Rattus norvegicus Acbd6 – Acyl-CoA-binding domain-containing protein 6 [Q5RJK8]

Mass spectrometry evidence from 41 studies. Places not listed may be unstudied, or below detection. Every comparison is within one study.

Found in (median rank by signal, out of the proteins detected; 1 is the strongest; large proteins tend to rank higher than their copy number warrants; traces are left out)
- spermatids; rank 1100 of 4200 (1 study)
- spermatocytes; rank 1300 of 4300 (1 study)
- frontal cortex; rank 1800 of 5800 (2 studies, 1700 to 1800)
- hippocampus; rank 1700 of 5200 (6 studies, 1000 to 2700)
- INS-1 cells; rank 1700 of 5000 (1 study)
- testis; rank 1300 of 2900 (3 studies, 1200 to 2400)
- lateral septum; rank 1600 of 3800 (1 study)
- cerebral cortex; rank 1800 of 3900 (1 study)
- cardiomyocytes; rank 2000 of 4700 (2 studies, 2000 to 2100)
- PC12 cells; rank 1700 of 2900 (2 studies, 1200 to 2100)
- medial amygdala; rank 2100 of 4500 (1 study)
- brain; rank 2000 of 3300 (5 studies, 1400 to 2100)
- cerebellar white matter; rank 2500 of 4900 (1 study)
- INS-1 832/13 cells; rank 2100 of 3200 (1 study)
- cerebellum molecular layer; rank 2600 of 5100 (1 study)
- cortical neurons; rank 2600 of 4700 (1 study)
- spinal cord; rank 2900 of 5500 (4 studies, 2100 to 4500)
- heart primordium; rank 3300 of 7200 (1 study)
- cultured neuronal cells; rank 3100 of 6300 (1 study)
- Sertoli cells; rank 2700 of 4400 (1 study)
- neurointermediate lobe of pituitary; rank 3500 of 7400 (2 studies, 3200 to 3800)
- primitive heart tube; rank 3500 of 7100 (1 study)
- heart; rank 3200 of 5500 (4 studies, 810 to 4300)
- left ventricle; rank 3800 of 5400 (1 study)
- INS-1E cells; rank 5500 of 10000 (1 study)

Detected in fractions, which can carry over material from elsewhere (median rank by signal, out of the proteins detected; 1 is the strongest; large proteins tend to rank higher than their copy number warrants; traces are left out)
- frontal cortex, synaptosomes; rank 1800 of 6700 (1 study)

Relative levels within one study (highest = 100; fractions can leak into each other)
- testis 100, lung 25, kidney 12
- fractions of INS-1E cells: cytoplasm 100, whole 26, nucleus 4, membranes 3

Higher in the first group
- 1 day of differentiation vs undifferentiated myoblasts, in membrane-enriched fraction of rat L6 myoblast cell line differentiated into myotubes: 1.3-fold (n=3)
- 3 days of differentiation vs undifferentiated myoblasts, in membrane-enriched fraction of rat L6 myoblast cell line differentiated into myotubes: 1.4-fold (n=3)

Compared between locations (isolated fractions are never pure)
- cytoplasm vs total lysate, in Rattus norvegicus INS-1E cells: 2.9-fold higher (n=3)
- membrane fraction vs total lysate, in Rattus norvegicus INS-1E cells: 9.2-fold lower (n=3)
- liver vs brain, in Rattus norvegicus: 5.3-fold lower (n=8, technical repeats)
- testis vs kidney, in Rattus norvegicus: 8.4-fold higher (n=4)